## CL 36:3_38:6

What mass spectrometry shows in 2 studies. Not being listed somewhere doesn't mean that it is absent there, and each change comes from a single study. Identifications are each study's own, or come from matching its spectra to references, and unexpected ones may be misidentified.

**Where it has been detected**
* adrenal gland (Mus musculus)  1 study
* brain (Mus musculus)  1 study
* eye (Mus musculus)  1 study
* small intestine (Mus musculus)  1 study

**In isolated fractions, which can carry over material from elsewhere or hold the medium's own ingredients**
* heart, mitochondria (Mus musculus)  1 study

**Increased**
* brain of 8-10 week old male C57BL/6J mice; Fads2 knockout vs wild type: 1.7-fold (n=3)

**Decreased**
* small intestine of 8-10 week old male C57BL/6J mice; Fads2 knockout vs wild type: 3.1-fold (n=3)